DG 18:1_26:1

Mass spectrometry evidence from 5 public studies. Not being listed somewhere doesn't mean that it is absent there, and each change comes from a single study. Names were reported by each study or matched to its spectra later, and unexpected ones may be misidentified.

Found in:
- basal ganglia (Mus musculus)	2 studies
- cerebellum (Mus musculus)	2 studies
- hypothalamus (Mus musculus)	2 studies
- medulla (Mus musculus)	2 studies
- midbrain (Mus musculus)	2 studies
- pons (Mus musculus)	2 studies
- thalamus (Mus musculus)	2 studies
- HEK293 cells (Homo sapiens)	1 study
- 22Rv1 cells (Homo sapiens)	1 study
- MIA PaCa-2 cells (Homo sapiens)	1 study
- PANC-1 cells (Homo sapiens)	1 study
- adrenal gland (Mus musculus)	1 study
- brain (Mus musculus)	1 study

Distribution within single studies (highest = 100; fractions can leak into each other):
- Mus musculus: medulla 100, pons 97, cerebellum 59, thalamus 56, down to hippocampus 1

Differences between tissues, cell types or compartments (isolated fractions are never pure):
- brain regions of 92-week-old wild-type C57BL/6N mice; cerebellum vs cerebral cortex: 18-fold higher (n=16)